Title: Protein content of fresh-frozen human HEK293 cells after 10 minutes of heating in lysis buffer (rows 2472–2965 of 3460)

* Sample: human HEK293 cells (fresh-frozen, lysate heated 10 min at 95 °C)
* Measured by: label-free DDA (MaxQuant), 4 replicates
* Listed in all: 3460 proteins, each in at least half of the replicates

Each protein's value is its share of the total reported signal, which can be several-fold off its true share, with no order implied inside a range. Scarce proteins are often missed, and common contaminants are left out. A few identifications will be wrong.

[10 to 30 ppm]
* ACYP1
* ADD3
* AK6
* ARL2BP
* ARPC5L
* ATPAF1
* CARS1
* CARS2
* CCDC25
* CEP41
* CMSS1
* CPSF2
* CRLF3
* CUL5
* CWC22
* DDX49
* DEGS1
* DHX8
* DPP3
* DTD1
* EHMT1
* EMC8
* ERGIC1
* EXOC8
* FAIM
* FAM169A
* FERMT2
* FN3KRP
* FNTA
* GGH
* GLRX5
* GMNN
* GMPR2
* GNL1
* GOLPH3
* HDDC2
* HEATR3
* HLA-B
* HPF1
* IFT27
* INCENP
* KIF20A
* LACTB2
* LANCL2
* LARS2
* LCLAT1
* LRRC41
* LYPLA2
* MAN2B1
* MARK3
* MBNL1
* MED15
* MEPCE
* METTL3
* MIEN1
* MMUT
* MPG
* MRPL22
* MRPL23
* MRPL4
* MRPL9
* MRPS14
* MTARC1
* NBN
* NCAPG
* NCAPH2
* NDC1
* NEMP1
* NUBP1
* NUDCD1
* NXN
* OSBPL9
* OTUD6B
* OTULIN
* PAFAH1B2
* PAK1IP1
* PAPSS1
* PAPSS2
* PFKM
* PICALM
* PIPSL
* POGLUT2
* POLR1C
* POM121
* PPIG
* PPP3R1
* PRKRA
* PTGFRN
* QNG1
* RAB5B
* RBMS1/RBMS2
* REXO2
* RTL8C
* SCYL2
* SEH1L
* SFN
* SKIC2
* SLC16A10
* SMIM26
* SMPD4
* SNX6
* SPINT2
* SPTLC2
* SQSTM1
* THEM6
* THG1L
* THUMPD3
* TMEM41B
* TMX2
* TMX3
* TPMT
* TPP1
* TRIM26
* TRMT2A
* TWF2
* UBFD1
* UBL4A
* UCK2
* UQCC2
* UTP11
* WDR75
* WIZ
* WLS
* WRNIP1
* YRDC
* ZCCHC3
* ZNF622

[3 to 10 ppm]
* AAR2
* ABCB1
* ABRAXAS2
* ABT1
* ACBD7
* ACSL4
* ADO
* AGPAT1
* AKT2
* ALCAM
* ALDH6A1
* ALKBH5
* ANKFY1
* ANKRD17
* AP2A2
* APPL1
* ARF6
* ARHGEF1
* ARID2
* ARK2N
* ARL6IP4
* ARMC6
* ARRB2
* ASCC3
* ASPSCR1
* ATG3
* ATG9A
* ATL2
* BAG5
* BAIAP2L1
* BAZ2A
* BCKDHA
* BMI1
* BPNT2
* BPTF
* BUB1B
* BUD23
* C18orf32
* C1orf122
* CAB39
* CAPN1
* CASC3
* CASP7
* CCDC50
* CCNK
* CCZ1/CCZ1B
* CDKAL1
* CDS2
* CETN2
* CHID1
* CHMP2A
* CHMP7
* CHP1
* CIAO2B
* CIP2A
* CLASP2
* CLCC1
* CLN6
* CLNS1A
* CNOT11
* CNPY3
* COQ5
* COQ7
* COX7A2L
* CRTAP
* CTCF
* CTSZ
* CUTA
* CUTC
* CYFIP2
* CYP51A1
* CYRIB
* DACH1/DACH2
* DCAKD
* DCK
* DCPS
* DDX41
* DHX16
* DHX40
* DMAP1
* DNAJB6
* DNAJC11
* DNAJC3
* DPF2
* DR1
* DRAP1
* EFL1
* ENOPH1
* EPCAM
* ERAL1
* ERGIC3
* ERI1
* ERMP1
* ETFDH
* EXOC5
* FAHD2A/FAHD2B
* FAM32A
* FANCD2
* FASTKD2
* FLII
* FLYWCH2
* FNDC3A
* GAA
* GALNT7
* GCDH
* GEMIN8
* GET4
* GINS1
* GINS3
* GLMN
* GLRX
* GLUL
* GM2A
* GMPPB
* GNAI1
* GNB4
* GNPAT
* GOLGA2
* GOLGA3
* GOLGA5
* GPALPP1
* GTF2B
* GTF3C3
* GTF3C4
* GTPBP1
* GTPBP10
* GYG1
* GYS1
* HAUS4
* HDDC3
* HDGFL3
* HIBADH
* HIRIP3
* HLCS
* HNRNPLL
* HOOK1
* HOXA13
* HOXA5
* HSBP1
* HSDL2
* IBA57
* INTS7
* IQGAP2
* ISCU
* ITGA2
* KCT2
* KHDRBS3
* KIAA1143
* KIAA2013
* KIDINS220
* KIF2C
* LAMTOR1
* LGMN
* LIPA
* LMF2
* LSS
* LTN1
* LUZP1
* LXN
* MAD1L1
* MAGED2
* MAGT1
* MAP1LC3B/MAP1LC3B2/MAP1LC3A
* MAP1S
* MAP2K4
* MAP7
* MAPRE2
* MCCC1
* MED20
* MED4
* METTL2B/METTL2A
* MFN2
* MGST3
* MIPEP
* MORC2
* MOV10
* MPRIP
* MPZL1
* MRGBP
* MRM3
* MRPL20
* MRPL30
* MRPS24
* MRRF
* MT-CO1
* MTPAP
* NACC1
* NAPG
* NCBP3
* NCSTN
* NDC80
* NDUFA6
* NDUFA7
* NDUFAF3
* NDUFB11
* NDUFS4
* NDUFV2
* NEK9
* NELFCD
* NELFE
* NFU1
* NFXL1
* NHLRC2
* NIPSNAP3A
* NIT2
* NME3
* NOL8
* NOM1
* NR2F2/NR2F1
* NRM
* NSRP1
* NSUN5
* NUB1
* NUSAP1
* OCRL
* ORC3
* ORC5
* ORMDL1/ORMDL2/ORMDL3
* PALLD
* PARD3
* PCNT
* PDK3
* PDXP
* PHF3
* PHF8
* PI4KA
* PIGS
* PIGT
* PLCG1
* PLXNB2
* PODXL
* POLA2
* POLD2
* POLR1B
* POLR1D
* POLR3A
* POLR3E
* POMK
* POP7
* PPP2R1B
* PPP2R5C
* PPP4R3A
* PPP6R1
* PRCC
* PRKAA1
* PRRC2B
* PSMG1
* PTBP2
* PTK7
* PTPN9
* PYCR1
* PYCR3
* QPCTL
* RAB23
* RABGGTB
* RAP1A
* RBBP5
* RBM42
* RBMX2
* RBMXL1
* RCOR1
* RDH13
* RELCH
* REPS1
* RFT1
* RFX1
* RING1
* RIOK2
* RNASEH2C
* RNGTT
* RP2
* RPF2
* RPP30
* RPP40
* RPRD2
* RSF1
* RTF2
* SAP30BP
* SCAF8
* SEC61G
* SENP3
* SFSWAP
* SLC27A2
* SLC35B2
* SLC38A1
* SLC39A14
* SLC7A1
* SLU7
* SMAP1
* SPAG7
* SPG21
* SPOUT1
* SPRYD4
* SRFBP1
* SRGAP2/SRGAP2B/SRGAP2C
* SSR3
* STAMBP
* STAU2
* STK4
* STRN
* STRN3
* STRN4
* STX12
* STX4
* STX5
* STXBP1
* SUGP1
* SUPV3L1
* SYNE2
* TAF7
* TARS2
* TATDN1
* TBC1D10B
* TBC1D13
* TBC1D4
* TCF25
* TEX264
* TMED1
* TMED5
* TMEM256
* TMUB1
* TPD52L1
* TRIAP1
* TRIM33
* TRIP12
* TRNT1
* TRRAP
* TSPAN3
* TSPAN6
* TSPYL1
* TTC4
* TUBGCP3
* TXNRD2
* UBA5
* UBE3A
* UBQLN4
* UBR7
* UBXN4
* UPF3B
* UQCC6
* URI1
* USF2
* USP15
* USP24
* USP36
* UTP25
* VAC14
* VIRMA
* VKORC1
* VMP1
* VPS36
* VPS45
* VPS4B
* VPS53
* VTI1A
* WAPL
* WASL
* WDR26
* WDR41
* WDR70
* YKT6
* ZC3HC1
* ZFYVE16
* ZMYM3
* ZNF346
* ZNF593
* ZW10